== At3g15180 – ARM repeat superfamily protein, Arabidopsis thaliana ==

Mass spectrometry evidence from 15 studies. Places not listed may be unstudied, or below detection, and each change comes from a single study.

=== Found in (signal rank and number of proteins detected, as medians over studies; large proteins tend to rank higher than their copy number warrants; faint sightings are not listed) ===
- seed | rank 850 of 7800 (1 study)
- dry seed | rank 960 of 2800 (1 study)
- mature pollen | rank 1200 of 3700 (1 study)
- root | rank 2400 of 6600 (3 studies, 1800 to 3200)
- seedling | rank 2900 of 4900 (4 studies, 2300 to 3300)
- whole plant | rank 3600 of 7700 (2 studies, 2800 to 4500)

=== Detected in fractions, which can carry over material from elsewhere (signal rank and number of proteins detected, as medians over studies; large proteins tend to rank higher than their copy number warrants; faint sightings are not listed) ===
- cell suspension culture, soluble fraction | rank 680 of 6000 (1 study)
- seed, monosomes | rank 1100 of 6300 (1 study)
- seed, polysomes | rank 1100 of 5300 (1 study)

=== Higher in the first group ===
- leaves of 28-day-old Arabidopsis thaliana plants | pNHP1 line vs wild type | 1.7-fold (n=3)
- leaves of 28-day-old Arabidopsis thaliana plants | pNHP2 line vs wild type | 1.9-fold (n=3)
- seeds of Arabidopsis thaliana accession Cvi-0 vs seeds of Arabidopsis thaliana accession Col-0 | Cvi-0 vs Col-0, imbibed seeds, monosomal fraction | 2.9-fold (n=3)
- seeds of Arabidopsis thaliana accession Cvi-0 vs seeds of Arabidopsis thaliana accession Col-0 | Cvi-0 vs Col-0, imbibed seeds, polysomal fraction | 2.9-fold (n=3)